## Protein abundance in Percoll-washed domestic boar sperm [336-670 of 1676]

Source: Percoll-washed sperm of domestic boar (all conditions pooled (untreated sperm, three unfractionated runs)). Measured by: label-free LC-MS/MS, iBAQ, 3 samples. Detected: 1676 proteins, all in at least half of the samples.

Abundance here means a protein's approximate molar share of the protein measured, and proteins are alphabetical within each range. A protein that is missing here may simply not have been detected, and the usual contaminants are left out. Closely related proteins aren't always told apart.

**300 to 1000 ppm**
- A0A287BL72
- ABHD10 Hydrolase_4 domain-containing protein
- ACSL6 Long-chain-fatty-acid--CoA ligase 6 isoform X2
- ALDH2 Aldehyde dehydrogenase, mitochondrial
- BANF1 Uncharacterized protein
- CFAP161 Uncharacterized protein
- COX5B Cytochrome c oxidase subunit 5B, mitochondrial
- CPVL Uncharacterized protein
- CYB5R1 Cytochrome-b5 reductase
- DPP7 Uncharacterized protein
- EFHC2 EF-hand domain-containing family member C2
- ETFDH Electron transfer flavoprotein-ubiquinone oxidoreductase
- FCGBP Uncharacterized protein
- FH Fumarate hydratase, mitochondrial
- GFM1 Uncharacterized protein
- GLB1L Glyco_hydro_35 domain-containing protein
- GPC2 Uncharacterized protein
- GSTK1 Glutathione S-transferase kappa
- LOC100049687 ADAM metallopeptidase domain 18
- LOC100516119 Cystatin domain-containing protein
- LOC100626120 Ig-like domain-containing protein
- LONP1 Lon protease homolog, mitochondrial
- MDH1 Malate dehydrogenase, cytoplasmic
- MPC1L Mitochondrial pyruvate carrier
- NDUFA12 NADH dehydrogenase [ubiquinone] 1 alpha subcomplex subunit 12
- NDUFA13 Complex I-B16.6
- NDUFA2 NADH dehydrogenase [ubiquinone] 1 alpha subcomplex subunit 2
- NDUFA8 Complex I-19kD
- NDUFA9 NmrA domain-containing protein
- NDUFAB1 Acyl carrier protein
- NDUFB10 Complex I-PDSW
- NDUFC2 NADH dehydrogenase [ubiquinone] 1 subunit C2
- NDUFS2 Complex I-49kD
- NDUFS3 Complex I-30kD
- NME7 Nucleoside diphosphate kinase 7
- PHPT1 14 kDa phosphohistidine phosphatase
- PLBD1 Phospholipase B-like
- PSMA1 Proteasome subunit alpha type
- PSMA4 Proteasome subunit alpha type
- PSMA5 Proteasome endopeptidase complex
- PSMA8 Proteasome subunit alpha type
- PSMB1 Proteasome subunit beta
- PSMB3 Proteasome subunit beta
- RNASE9 Inactive ribonuclease-like protein 9
- SLC25A20 Mitochondrial carnitine/acylcarnitine carrier protein
- SLFNL1 AlbA_2 domain-containing protein
- SOD3 Superoxide dismutase
- SPATA6 SPATA6 domain-containing protein
- TCP11 Uncharacterized protein
- TMEM38B Trimeric intracellular cation channel type B
- TTC25 Outer dynein arm-docking complex subunit 4

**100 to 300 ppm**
- A0A287AHB7
- A0A287BIH2
- A0A287BJG7
- A0A287BR23
- A0A5G2QDR5
- A0A5G2QEM5
- A0A5G2QES2 Uncharacterized protein
- A0A5G2QG23
- A0A5G2QNW8
- A0A5G2R2G3
- A0A5G2R9D8
- A0A5K1U2I4
- ACAA2 Uncharacterized protein
- ACAD9 Acyl-CoA dehydrogenase family member 9, mitochondrial
- ACADL Long-chain specific acyl-CoA dehydrogenase, mitochondrial
- ACADSB Uncharacterized protein
- ACADVL Uncharacterized protein
- ACAT1 Uncharacterized protein
- ACLY ATP-citrate synthase
- ACOT13 Uncharacterized protein
- ACOT4 Uncharacterized protein
- ACOT7 Uncharacterized protein
- ACTRT1 Uncharacterized protein
- ADAM28 Uncharacterized protein
- AK2 Adenylate kinase 2, mitochondrial
- AK7 Nucleoside-diphosphate kinase
- ALDH4A1 Multifunctional fusion protein
- ALDH9A1 4-trimethylaminobutyraldehyde dehydrogenase
- ALMS1 ALMS_motif domain-containing protein
- ANXA5 Annexin
- APOO MICOS complex subunit
- ARF1 Uncharacterized protein
- ARMC4 Uncharacterized protein
- ART3 NAD(P)(+)--arginine ADP-ribosyltransferase
- ATP5IF1 ATPase inhibitor, mitochondrial
- ATP6V1A H(+)-transporting two-sector ATPase
- ATP6V1B2 Vacuolar proton pump subunit B
- ATP6V1E2 Uncharacterized protein
- ATP6V1FNB Sperm microtubule inner protein 1
- ATP8B3 Phospholipid-transporting ATPase
- AUH Methylglutaconyl-CoA hydratase, mitochondrial isoform 1
- BHMT Hcy-binding domain-containing protein
- BPIFA3 BPI1 domain-containing protein
- BRI3BP Uncharacterized protein
- C18H7orf31 Sperm microtubule inner protein 4
- C1H6orf163 Chromosome 6 open reading frame 163
- C1orf185 Chromosome 1 open reading frame 185
- C1QBP Complement component 1 Q subcomponent-binding protein, mitochondrial
- C3H2orf16 SPATA31 subfamily H member 1
- C4orf45 Chromosome 4 open reading frame 45
- CA2 Carbonic anhydrase
- CAMK4 Calcium/calmodulin-dependent protein kinase type IV isoform 1
- CAND1 TIP120 domain-containing protein
- CARHSP1 Uncharacterized protein
- CATIP Uncharacterized protein
- CCDC114 Coiled-coil domain-containing protein 114 isoform X2
- CCDC150 Uncharacterized protein
- CCDC151 Outer dynein arm docking complex subunit 3
- CCDC173 Coiled-coil domain-containing protein 173
- CCDC183 Uncharacterized protein
- CCDC27 Uncharacterized protein
- CCDC58 Coiled-coil domain-containing protein 58
- CCDC65 NYD-SP28 domain-containing protein
- CCDC81 Uncharacterized protein
- CCT6B Uncharacterized protein
- CD47 Integrin-associated protein
- CD59 CD59 glycoprotein
- CD9 Tetraspanin
- CDC14B Uncharacterized protein
- CETN1 Centrin 1
- CFAP58 Cilia-and flagella-associated protein 58
- CFL2 Cofilin-2
- CHD3 Cytochrome b5 heme-binding domain-containing protein
- CLPP ATP-dependent Clp protease proteolytic subunit
- CLYBL Citramalyl-CoA lyase, mitochondrial isoform X1
- CPOX Coproporphyrinogen oxidase
- CRABP1 Cellular retinoic acid-binding protein 1
- CRYZ Quinone oxidoreductase
- CSNK1A1 Casein kinase I isoform alpha
- CSNK1G2 Non-specific serine/threonine protein kinase
- CSNK2A2 Casein kinase 2, alpha prime polypeptide
- CST3 Cystatin C
- CT83 Uncharacterized protein
- CTRB2 Peptidase S1 domain-containing protein
- CUL3 CULLIN_2 domain-containing protein
- CUTA Uncharacterized protein
- CUTC Copper homeostasis protein cutC homolog
- CXHXorf66 Uncharacterized protein
- CYB5R3 NADH-cytochrome b5 reductase 3
- DHRS4 Dehydrogenase/reductase SDR family member 4
- DNAH17 Uncharacterized protein
- DNAH7 EF-hand domain-containing protein
- DNAI1 WD_REPEATS_REGION domain-containing protein
- DNAI2 Dynein intermediate chain 2, axonemal isoform X2
- DNAJB13 DnaJ homolog subfamily B member 13
- DNAJC5B DnaJ homolog subfamily C member 5B
- DNAL1 Uncharacterized protein
- DNAL4 Dynein light chain
- DNPEP Aspartyl aminopeptidase
- E3 Epididymal secretory protein E3
- EEF1A1 Elongation factor 1-alpha
- EFCAB1 EF-hand calcium-binding domain-containing protein 1 isoform X1
- EFCAB3 Uncharacterized protein
- EFHB Uncharacterized protein
- EPPIN Epididymal peptidase inhibitor
- ESD S-formylglutathione hydrolase
- F1RM58 Uncharacterized protein
- F1SJU0 EF-hand domain-containing protein
- F1SRS1 Peptidase S1 domain-containing protein
- FABP3 Fatty acid-binding protein, heart
- FAM162A Uncharacterized protein
- FAM183A Protein FAM183A
- FAM71F2 Protein FAM71F2 isoform X3
- FAM81B Uncharacterized protein
- FDX1 Adrenodoxin, mitochondrial
- FKBP1A Peptidylprolyl isomerase
- FSCN3 Fascin
- FUCA1 Alpha-L-fucosidase
- GAS8 Dynein regulatory complex subunit 4
- GCSH Glycine cleavage system H protein
- GDE1 Glycerophosphodiester phosphodiesterase 1 isoform X1
- GDI1 Rab GDP dissociation inhibitor
- GDI2 Rab GDP dissociation inhibitor
- GFER Sulfhydryl oxidase
- GHITM Growth hormone-inducible transmembrane protein
- GK Glycerol kinase
- GLIPR1L2 SCP domain-containing protein
- GLO1 Lactoylglutathione lyase
- GPI Glucose-6-phosphate isomerase
- GSK3B Glycogen synthase kinase-3 beta
- GSTZ1 Maleylacetoacetate isomerase
- H1-7 Uncharacterized protein
- H2AX Histone H2A
- HAGH Lactamase_B domain-containing protein
- HDDC2 5-deoxynucleotidase HDDC2
- HIBCH 3-hydroxyisobutyryl-CoA hydrolase, mitochondrial
- HIP1 Uncharacterized protein
- HPRT1 Hypoxanthine-guanine phosphoribosyltransferase
- HSD17B8 Estradiol 17-beta-dehydrogenase 8
- HSDL2 SCP2 domain-containing protein
- HSPA12A Uncharacterized protein
- HSPA8 Uncharacterized protein
- IARS2 Isoleucyl-tRNA synthetase
- IDH1 Isocitrate dehydrogenase
- IDH2 Isocitrate dehydrogenase [NADP], mitochondrial
- IGBP1 Uncharacterized protein
- IQCF1 Uncharacterized protein
- IST1 IST1 homolog
- ISYNA1 Inositol-3-phosphate synthase 1
- IZUMO2 Uncharacterized protein
- KLHL10 BTB domain-containing protein
- LCN12 Lipocln_cytosolic_FA-bd_dom domain-containing protein
- LCN5 Lipocln_cytosolic_FA-bd_dom domain-containing protein
- LIN7A Protein lin-7 homolog
- LOC100152135 Histone H2B
- LOC100154312 Coiled-coil domain containing 116
- LOC100525024 Uncharacterized protein
- LOC100624062 Tetratricopeptide repeat domain 39D
- LOC102166000 Uncharacterized protein
- LOC102167522 Uncharacterized protein
- LOC110261265 NTR domain-containing protein
- LPP Uncharacterized protein
- LRRC18 Uncharacterized protein
- LRRC23 Leucine-rich repeat-containing protein 23 isoform a
- LYPLA1 Abhydrolase_2 domain-containing protein
- MCU Calcium uniporter protein
- MICOS10 MICOS complex subunit MIC10
- MICOS13 MICOS complex subunit MIC13
- MNS1 Meiosis-specific nuclear structural protein 1
- MRPS36 28S ribosomal protein S36, mitochondrial
- MT-ATP8 ATP synthase F(0) complex subunit 8
- MT-ND1 NADH-ubiquinone oxidoreductase chain 1
- MT-ND2 NADH-ubiquinone oxidoreductase chain 2
- MT-ND5 NADH-ubiquinone oxidoreductase chain 5
- NAGA Alpha-galactosidase
- NAXD ATP-dependent (S)-NAD(P)H-hydrate dehydratase
- NDUFA11 Complex I-B14.7
- NDUFA6 Complex I-B14
- NDUFB11 Complex I-ESSS
- NDUFB3 Complex I-B12
- NDUFB5 Complex I-SGDH
- NDUFB6 Complex I-B17
- NDUFB7 Complex I-B18
- NDUFB9 Complex I-B22
- NDUFS4 NADH dehydrogenase [ubiquinone] iron-sulfur protein 4, mitochondrial
- NDUFS7 Complex I-20kD
- NDUFS8 Complex I-23kD
- NDUFV2 NADH dehydrogenase [ubiquinone] flavoprotein 2, mitochondrial
- NFS1 Cysteine desulfurase, mitochondrial
- NME1 Nucleoside diphosphate kinase
- NUP155 Uncharacterized protein
- NUP210L BIG2 domain-containing protein
- NUP35 Nucleoporin NUP53
- NUP62 Nsp1_C domain-containing protein
- NUTF2 Uncharacterized protein
- OAT Ornithine--oxo-acid aminotransferase
- ODF3B Outer dense fiber protein 3B
- OSBP2 Oxysterol-binding protein
- OXCT1 Succinyl-CoA:3-ketoacid coenzyme A transferase 1, mitochondrial
- PCMT1 Protein-L-isoaspartate(D-aspartate) O-methyltransferase
- PDE6D Retinal rod rhodopsin-sensitive cGMP 3,5-cyclic phosphodiesterase subunit delta
- PDHX Dihydrolipoamide acetyltransferase component of pyruvate dehydrogenase complex
- PFKM ATP-dependent 6-phosphofructokinase
- PGK1 Phosphoglycerate kinase 1
- PGM1 Uncharacterized protein
- PHB2 Prohibitin
- PLBD2 Phospholipase B-like
- PLPP1 Phospholipid phosphatase 1
- PPIA Peptidyl-prolyl cis-trans isomerase A
- PPP1CA Serine/threonine-protein phosphatase
- PRDX6 Peroxiredoxin-6
- PROCA1 Protein PROCA1 isoform X1
- PRORP Proteasome subunit alpha type
- PROS1 Vitamin K-dependent protein S
- PSMA2 Proteasome subunit alpha type
- PSMA3 Proteasome subunit alpha type
- PSMB2 Proteasome subunit beta
- PSMB4 Proteasome subunit beta
- PSMB6 Proteasome subunit beta
- PSMB7 Proteasome subunit beta type-7
- PSMD11 PCI domain-containing protein
- PTGES3 CS domain-containing protein
- PTPA Serine/threonine-protein phosphatase 2A activator
- PUS7 EF-hand calcium-binding domain-containing protein 10 isoform 2
- QRICH2 Uncharacterized protein
- RAB10 Uncharacterized protein
- RAB11B Uncharacterized protein
- RALB Ras-related protein Ral-B
- RAN GTP-binding nuclear protein Ran
- RBX1 E3 ubiquitin-protein ligase RBX1
- REEP6 Uncharacterized protein
- RIBC1 Uncharacterized protein
- RIBC2 RIB43A-like with coiled-coils protein 2
- RIDA 2-iminobutanoate/2-iminopropanoate deaminase
- RSPH14 Radial spoke head 14 homolog
- RSPH3 Uncharacterized protein
- SAP30BP SAP30-binding protein isoform X2
- SCO2 Thioredoxin domain-containing protein
- SDCBP Uncharacterized protein
- SEPTIN10 Septin-10 isoform 1
- SEPTIN12 Septin 12
- SEPTIN4 Septin-type G domain-containing protein
- SEPTIN7 Septin-7
- SERPINE2 SERPIN domain-containing protein
- SH3GLB1 Endophilin-B1
- SKP1 S-phase kinase-associated protein 1
- SLC25A1 Uncharacterized protein
- SLC25A10 Uncharacterized protein
- SLC25A12 Uncharacterized protein
- SPACA7 Uncharacterized protein
- SPAG16 WD_REPEATS_REGION domain-containing protein
- SPAG8 Uncharacterized protein
- SPATA20 Spermatogenesis-associated protein 20
- SPATA3 Uncharacterized protein
- SPATA48 Sperm microtubule inner protein 7
- SPINK2 Serine protease inhibitor Kazal-type 2 isoform 1
- SSMEM1 Uncharacterized protein
- ST13 TPR_REGION domain-containing protein
- SUCLG2 Succinate--CoA ligase
- SUN5 SUN domain-containing protein
- SYPL1 MARVEL domain-containing protein
- TCTE3 Dynein light chain Tctex-type 2
- TEPP Sperm microtubule inner protein 8
- TEX37 Uncharacterized protein
- TEX43 Uncharacterized protein
- TEX51 Uncharacterized protein
- THBS1 Uncharacterized protein
- THEG Sperm microtubule associated protein 2
- THNSL1 Threonine synthase-like 1
- TMEM268 V-type proton ATPase subunit G
- TSBP1 Testis expressed basic protein 1
- TSFM Elongation factor Ts, mitochondrial
- TSSK4 Testis-specific serine kinase 4 isoform 1
- TSSK6 Testis-specific serine kinase 6
- TSTD1 Rhodanese domain-containing protein
- TXNRD1 Thioredoxin-disulfide reductase
- UBXN11 SEP domain-containing protein
- UCHL3 Ubiquitin carboxyl-terminal hydrolase
- UQCRQ Complex III subunit 8
- USP7 Ubiquitin carboxyl-terminal hydrolase 7
- VAPB Vesicle-associated membrane protein-associated protein B
- VRK3 Protein kinase domain-containing protein
- WFDC10AL WAP four-disulfide core domain protein 10A
- ZG16B Uncharacterized protein